**Schizosaccharomyces pombe rip1 (Cytochrome b-c1 complex subunit Rieske, mitochondrial)**

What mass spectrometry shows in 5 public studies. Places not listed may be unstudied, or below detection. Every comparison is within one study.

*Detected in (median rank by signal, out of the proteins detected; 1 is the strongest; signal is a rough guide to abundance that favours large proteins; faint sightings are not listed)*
cultured cells [no. 740 of 2400 (4 studies, 550 to 1200)]

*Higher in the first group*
Schizosaccharomyces pombe whole-cell lysates; phosphate-free medium for 4 h vs before starvation: 1.3×
Schizosaccharomyces pombe whole-cell lysates; phosphate-free medium for 8 h vs before starvation: 1.6×
Schizosaccharomyces pombe whole-cell lysates; phosphate-free medium for 12 h vs before starvation: 1.5×
Schizosaccharomyces pombe whole-cell lysates; phosphate-free medium for 24 h vs before starvation: 1.9×